Sus scrofa MCTS1, Malignant T-cell-amplified sequence

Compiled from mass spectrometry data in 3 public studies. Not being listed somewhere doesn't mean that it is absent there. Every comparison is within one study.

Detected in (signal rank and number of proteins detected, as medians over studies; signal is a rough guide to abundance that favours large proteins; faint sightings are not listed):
pancreatic ductal organoids: #1500 of 8300 (1 study)
pancreas: #2000 of 6900 (1 study)
peripheral blood mononuclear cells: #1700 of 2800 (1 study)